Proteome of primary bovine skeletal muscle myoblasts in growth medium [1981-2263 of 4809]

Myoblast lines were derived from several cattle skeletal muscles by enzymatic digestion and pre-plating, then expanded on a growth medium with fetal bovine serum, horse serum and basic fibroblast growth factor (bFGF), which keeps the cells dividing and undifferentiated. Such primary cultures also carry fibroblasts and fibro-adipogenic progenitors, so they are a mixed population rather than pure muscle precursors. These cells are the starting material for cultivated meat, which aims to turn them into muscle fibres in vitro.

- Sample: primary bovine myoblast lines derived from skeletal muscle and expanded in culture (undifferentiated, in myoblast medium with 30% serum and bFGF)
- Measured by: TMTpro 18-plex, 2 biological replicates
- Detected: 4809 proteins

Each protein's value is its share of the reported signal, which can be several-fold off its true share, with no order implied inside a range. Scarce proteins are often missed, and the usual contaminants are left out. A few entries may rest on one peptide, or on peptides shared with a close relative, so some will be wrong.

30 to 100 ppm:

| Gene | Description |
| --- | --- |
| A0A3Q1LK16 | Phosphorylase b kinase regulatory subunit |
| A0A3Q1LPC8 | XPC complex subunit, DNA damage recognition and repair factor |
| A0A3Q1LQU7 | Coiled-coil domain containing 93 |
| A0A3Q1M2E9 | Protein phosphatase, Mg2+/Mn2+ dependent 1F |
| A0A3Q1M2L8 | DNA topoisomerase 2 |
| A0A3Q1M3L6 | Ig-like domain-containing protein |
| A0A3Q1M6T0 | Protein phosphatase 4 regulatory subunit 2 |
| A0A3Q1M6U5 | Protein-serine/threonine kinase |
| A0A3Q1MCH6 | Low molecular weight phosphotyrosine protein phosphatase |
| A0A3Q1ME08 | Uncharacterized protein |
| A0A3Q1MIY1 | Ig-like domain-containing protein |
| A0A3Q1MJQ4 | Transmembrane protein 119 |
| A0A3Q1MR20 | Receptor expression-enhancing protein |
| A0A3Q1MSG9 | CUGBP Elav-like family member 2 |
| A0A3Q1N6Y5 | YME1 like 1 ATPase |
| ACOT8 | Acyl-CoA thioesterase 8 |
| ACSL1 | Acyl-CoA synthetase long chain family member 1 |
| ACSS3 | Acyl-CoA synthetase short-chain family member 3, mitochondrial |
| ADD1 | Adducin 1 |
| ADD3 | Adducin 3 |
| ADIPOQ | Adiponectin |
| AFAP1 | Actin filament associated protein 1 |
| AIFM2 | Ferroptosis suppressor protein 1 |
| AIP | Peptidylprolyl isomerase |
| AKR7A2 | Aldo_ket_red domain-containing protein |
| AKT1 | RAC-alpha serine/threonine-protein kinase |
| ALDH3B1 | Aldehyde dehydrogenase family 3 member B1 |
| ALDH9A1 | 4-trimethylaminobutyraldehyde dehydrogenase |
| AP1B1 | AP complex subunit beta |
| APC | APC regulator of WNT signaling pathway |
| APPL1 | APPL1 protein |
| ARF5 | ADP ribosylation factor 5 |
| ARFGAP2 | ADP-ribosylation factor GTPase-activating protein 2 |
| ARHGEF1 | Rho guanine nucleotide exchange factor 1 |
| ARMC10 | Armadillo repeat containing 10 |
| ATP2B1 | Calcium-transporting ATPase |
| ATP2C1 | Calcium-transporting ATPase type 2C member 1 |
| ATP7A | ATPase copper transporting alpha |
| B4GALT4 | Beta-1,4-galactosyltransferase 4 |
| BCKDHA | 2-oxoisovalerate dehydrogenase subunit alpha, mitochondrial |
| BRIX1 | Ribosome biogenesis protein BRX1 homolog |
| CAMK2D | Calcium/calmodulin-dependent protein kinase type II subunit delta |
| CAVIN2 | Caveolae associated protein 2 |
| CCND1 | G1/S-specific cyclin-D1 |
| CD2AP | CD2 associated protein |
| CD47 | Leukocyte surface antigen CD47 |
| CDH11 | Cadherin 11 |
| CDK7 | Cyclin-dependent kinase 7 |
| CEBPB | CCAAT/enhancer-binding protein beta |
| CHAF1B | Chromatin assembly factor 1 subunit B |
| CHD1 | Chromodomain helicase DNA binding protein 1 |
| CHMP3 | Charged multivesicular body protein 3 |
| CHMP7 | CHMP7 protein |
| CHPF | Hexosyltransferase |
| CIAO1 | Probable cytosolic iron-sulfur protein assembly protein CIAO1 |
| COL12A1 | Collagen alpha-1(XII) chain |
| COL4A1 | Collagen alpha-1(IV) chain |
| COL5A1 | Collagen type V alpha 1 chain |
| CRP | Pentaxin |
| CRYBG1 | Crystallin beta-gamma domain containing 1 |
| CSK | Tyrosine-protein kinase CSK |
| CTTNBP2NL | CTTNBP2 N-terminal like |
| CUL4A | Cullin 4A |
| DAD1 | Dolichyl-diphosphooligosaccharide--protein glycosyltransferase subunit DAD1 |
| DDRGK1 | DDRGK domain-containing protein 1 |
| DDX24 | DDX24 protein |
| DDX27 | Probable ATP-dependent RNA helicase DDX27 |
| DDX42 | DEAD-box helicase 42 |
| DDX54 | ATP-dependent RNA helicase DDX54 |
| DHX16 | DEAH-box helicase 16 |
| DIPK1A | Divergent protein kinase domain 1A |
| DNAJB4 | DnaJ homolog subfamily B member 4 |
| DNMT1 | DNA (cytosine-5)-methyltransferase 1 |
| DSTN | Destrin |
| DYNC1LI1 | Dynein light intermediate chain |
| E1B7G5 | RNA binding motif protein 12B |
| E1BIP2 | Solute carrier family 44 member 1 |
| ECE1 | Endothelin-converting enzyme 1 |
| EIF2B2 | Translation initiation factor eIF2B subunit beta |
| EIF2D | Eukaryotic translation initiation factor 2D |
| EIF3E | Eukaryotic translation initiation factor 3 subunit E |
| ELP3 | Elongator complex protein 3 |
| ENSA | Alpha-endosulfine |
| ENTPD1 | Ectonucleoside triphosphate diphosphohydrolase 1 |
| EPB41 | Protein 4.1 |
| EPHA4 | EPH receptor A4 |
| EPS8 | Epidermal growth factor receptor pathway substrate 8 |
| EXD2 | Exonuclease 3'-5' domain containing 2 |
| EXOC1 | Exocyst complex component 1 |
| F1N0I9 | Spliceosome associated factor 3, U4/U6 recycling protein |
| FAF2 | FAS-associated factor 2 |
| FAM120A | Constitutive coactivator of PPAR-gamma-like protein 1 |
| FBLN2 | Fibulin 2 |
| FTSJ3 | pre-rRNA processing protein FTSJ3 |
| FUNDC2 | FUN14 domain-containing protein 2 |
| GATM | Glycine amidinotransferase, mitochondrial |
| GLA | Alpha-galactosidase |
| GLO1 | Lactoylglutathione lyase |
| GOLM1 | Golgi membrane protein 1 |
| GORASP2 | Golgi reassembly stacking protein 2 |
| GRHPR | Glyoxylate and hydroxypyruvate reductase |
| GTF2F1 | General transcription factor IIF subunit 1 |
| GTF2I | General transcription factor II-I |
| H2BK1 | Histone H2B |
| HAT1 | Histone acetyltransferase type B catalytic subunit |
| HBS1L | HBS1-like protein |
| HEATR1 | HEAT repeat containing 1 |
| HEXA | Beta-hexosaminidase subunit alpha |
| HMGB3 | High mobility group protein B3 |
| HMMR | Hyaluronan mediated motility receptor |
| HOOK3 | Protein Hook homolog 3 |
| HSPA2 | Heat shock 70kDa protein 1A |
| HTRA2 | Serine protease HTRA2, mitochondrial |
| IDE | Insulin-degrading enzyme |
| IL18R1 | Interleukin 18 receptor 1 |
| INA | Alpha-internexin |
| IPO5 | Importin 5 |
| IQSEC1 | IQ motif and Sec7 domain 1 |
| KANK2 | KN motif and ankyrin repeat domain-containing protein 2 |
| KRAS | KRAS proto-oncogene, GTPase |
| KRI1 | Protein KRI1 homolog |
| LIMD1 | LIM domain-containing protein 1 |
| LIMS2 | LIM and senescent cell antigen-like-containing domain protein 2 |
| LMO7 | LIM domain 7 |
| LOC538674 | Cadherin domain-containing protein |
| LOX | Protein-lysine 6-oxidase |
| LPCAT2 | Lysophosphatidylcholine acyltransferase 2 |
| LTA4H | Leukotriene A-4 hydrolase |
| LZTFL1 | Leucine zipper transcription factor-like protein 1 |
| MAP2K3 | Mitogen-activated protein kinase kinase 3 |
| MAP4K3 | Mitogen-activated protein kinase kinase kinase kinase 3 |
| MAPK9 | Mitogen-activated protein kinase |
| MCM4 | DNA helicase |
| MCU | Mitochondrial calcium uniporter |
| MGST3 | Glutathione S-transferase 3, mitochondrial |
| MICU1 | Calcium uptake protein 1, mitochondrial |
| MMP2 | 72 kDa type IV collagenase |
| MOSPD2 | Motile sperm domain containing 2 |
| MRC2 | Mannose receptor C type 2 |
| MRI1 | Methylthioribose-1-phosphate isomerase |
| MRPL17 | Large ribosomal subunit protein bL17m |
| MRPL18 | Large ribosomal subunit protein uL18m |
| MRPL2 | Large ribosomal subunit protein uL2m |
| MRPL34 | Large ribosomal subunit protein bL34m |
| MRPL41 | MRPL41 protein |
| MRPL46 | Large ribosomal subunit protein mL46 |
| MRPS28 | Small ribosomal subunit protein bS1m |
| MSMO1 | Methylsterol monooxygenase 1 |
| MTCH2 | Mitochondrial carrier homolog 2 |
| MYEF2 | Myelin expression factor 2 |
| MYL1 | Myosin light chain 1/3, skeletal muscle isoform |
| MYL6B | Myosin light chain 6B |
| MYO18A | Myosin XVIIIA |
| MYO1D | Unconventional myosin-Id |
| NAA10 | N-alpha-acetyltransferase 10 |
| NAE1 | NEDD8-activating enzyme E1 regulatory subunit |
| NBAS | NBAS subunit of NRZ tethering complex |
| NDUFAF3 | NADH dehydrogenase [ubiquinone] 1 alpha subcomplex assembly factor 3 |
| NDUFC2 | NADH dehydrogenase [ubiquinone] 1 subunit C2 |
| NDUFS2 | NADH dehydrogenase [ubiquinone] iron-sulfur protein 2, mitochondrial |
| NDUFS4 | NADH dehydrogenase [ubiquinone] iron-sulfur protein 4, mitochondrial |
| NECTIN2 | Nectin cell adhesion molecule 2 |
| NEFH | Neurofilament heavy |
| NHLRC3 | NHL repeat containing 3 |
| NOC2L | Nucleolar complex protein 2 homolog |
| NPEPPS | Aminopeptidase |
| NSUN4 | 5-cytosine rRNA methyltransferase NSUN4 |
| NTAN1 | N-terminal asparagine amidase |
| NTPCR | Cancer-related nucleoside-triphosphatase homolog |
| NUB1 | NEDD8 ultimate buster 1 |
| NUCB1 | Nucleobindin-1 |
| NUCB2 | Nucleobindin 2 |
| NUMA1 | Nuclear mitotic apparatus protein 1 |
| NUP88 | Nucleoporin 88 |
| ODF2 | Outer dense fiber protein 2 |
| OPTN | Optineurin |
| OS9 | Protein OS-9 |
| OXA1L | Mitochondrial inner membrane protein OXA1L |
| PAOX | Peroxisomal N(1)-acetyl-spermine/spermidine oxidase |
| PAPSS1 | 3'-phosphoadenosine 5'-phosphosulfate synthase 1 |
| PCYOX1 | Prenylcysteine oxidase 1 |
| PDLIM7 | Drebrin 1 |
| PFKL | ATP-dependent 6-phosphofructokinase, liver type |
| PI4K2A | PI3K/PI4K domain-containing protein |
| PITHD1 | MGC159500 protein |
| PLEKHO2 | Pleckstrin homology domain-containing family O member 2 |
| PNN | PNN protein |
| PNPLA8 | Patatin like phospholipase domain containing 8 |
| POLDIP2 | DNA polymerase delta interacting protein 2 |
| POLR1C | DNA-directed RNA polymerases I and III subunit RPAC1 |
| POLR2E | DNA-directed RNA polymerases I, II, and III subunit RPABC1 |
| PPAN | Brix domain-containing protein |
| PPP2R5E | Serine/threonine-protein phosphatase 2A 56 kDa regulatory subunit epsilon isoform |
| PRDX5 | Peroxiredoxin-5, mitochondrial |
| PRP4K | Serine/threonine-protein kinase PRP4 homolog |
| PRPF31 | Pre-mRNA processing factor 31 |
| PRPH | Peripherin |
| PRRC2C | Proline rich coiled-coil 2C |
| PTMA | Prothymosin alpha |
| Q148I0 | Leydig cell tumor 10 kDa protein homolog |
| Q2KHV9 | Uncharacterized protein KIAA2013 homolog |
| RAB11FIP1 | RAB11 family interacting protein 1 |
| RAB3GAP2 | RAB3 GTPase activating non-catalytic protein subunit 2 |
| REEP4 | Receptor expression-enhancing protein 4 |
| RENBP | N-acylglucosamine 2-epimerase |
| RER1 | Protein RER1 |
| RPRD1B | Regulation of nuclear pre-mRNA domain containing 1B |
| RPS6KA3 | Ribosomal protein S6 kinase |
| RRP8 | Ribosomal RNA-processing protein 8 |
| RTRAF | Chromosome 14 open reading frame 166 ortholog |
| S100A14 | Protein S100-A14 |
| SART1 | Spliceosome associated factor 1, recruiter of U4/U6.U5 tri-snRNP |
| SBDS | Ribosome maturation protein SBDS |
| SCAF8 | SR-related CTD associated factor 8 |
| SCFD2 | Sec1 family domain containing 2 |
| SCO1 | Protein SCO1 homolog, mitochondrial |
| SCRIB | Scribble planar cell polarity protein |
| SELENBP1 | Methanethiol oxidase |
| SERPINE2 | Serine protease inhibitor clade E member 2 |
| SGPL1 | Sphingosine-1-phosphate lyase 1 |
| SH3PXD2B | SH3 and PX domains 2B |
| SKIC3 | Tetratricopeptide repeat domain 37 |
| SLC12A4 | Solute carrier family 12 member 4 |
| SLC30A1 | Solute carrier family 30 member 1 |
| SLC44A2 | Choline transporter-like protein 2 |
| SMARCB1 | SWI/SNF-related matrix-associated actin-dependent regulator of chromatin subfamily B member 1 |
| SMC1A | Structural maintenance of chromosomes protein 1A |
| SMCHD1 | Structural maintenance of chromosomes flexible hinge domain containing 1 |
| SNX1 | Sorting nexin-1 |
| SORD | Sorbitol dehydrogenase |
| SPTLC2 | SPTLC2 protein |
| SREK1 | Splicing regulatory glutamic acid and lysine rich protein 1 |
| SRM | Spermidine synthase |
| SRP54 | Signal recognition particle subunit SRP54 |
| STBD1 | Starch binding domain 1 |
| STK3 | Serine/threonine kinase 3 |
| STOML2 | Stomatin (EPB72)-like 2 |
| STRIP1 | Striatin-interacting protein 1 |
| STRN3 | Striatin-3 |
| SUMO2 | Small ubiquitin-related modifier 2 |
| SYNJ2BP | Synaptojanin-2-binding protein |
| SYNPO | Synaptopodin |
| SYTL2 | Synaptotagmin-like protein 2 |
| TAOK3 | TAO kinase 3 |
| TAX1BP1 | Tax1-binding protein 1 homolog |
| TBL2 | Transducin (Beta)-like 2 |
| TCEA1 | Transcription elongation factor A protein 1 |
| THOC2 | THO complex subunit 2 |
| THOC7 | THO complex subunit 7 homolog |
| TIMM23 | Mitochondrial import inner membrane translocase subunit Tim23 |
| TLE4 | TLE family member 4, transcriptional corepressor |
| TM9SF3 | Transmembrane 9 superfamily member |
| TMEM19 | Transmembrane protein 19 |
| TMEM230 | Transmembrane protein 230 |
| TNNT2 | Troponin T, cardiac muscle |
| TNPO1 | Transportin-1 |
| TOX4 | TOX high mobility group box family member 4 |
| TPD52L2 | TPD52 like 2 |
| TRAPPC13 | Trafficking protein particle complex subunit 13 |
| TRMT10C | tRNA methyltransferase 10 homolog C |
| TTC1 | Tetratricopeptide repeat protein 1 |
| TUBG1 | Tubulin gamma-1 chain |
| TXNDC9 | Thioredoxin domain-containing protein 9 |
| UBE2K | Ubiquitin-conjugating enzyme E2 K |
| UBXN6 | UBX domain-containing protein 6 |
| UCKL1 | Uridine-cytidine kinase |
| USP5 | Ubiquitin carboxyl-terminal hydrolase |
| USP8 | Ubiquitin specific peptidase 8 |
| VKORC1 | Vitamin K epoxide reductase complex subunit 1 |
| VPS45 | Vacuolar protein sorting 45 homolog |
| WARS2 | Tryptophan--tRNA ligase, mitochondrial |
| WASF2 | Actin-binding protein WASF2 |
| WBP4 | WW domain binding protein 4 |
| WDR46 | Chromosome 6 open reading frame 11 |
| WDR48 | WD repeat-containing protein 48 |
| WDR5 | WD repeat-containing protein 5 |
| XRN1 | 5'-3' exoribonuclease 1 |
| XRN2 | 5'-3' exoribonuclease |
| ZBTB7B | Zinc finger and BTB domain containing 7B |
| ZBTB8OS | Protein archease |
| ZC3HAV1 | Zinc finger CCCH-type containing, antiviral 1 |
| ZDHHC17 | Palmitoyltransferase |
| ZFR | Zinc finger RNA binding protein |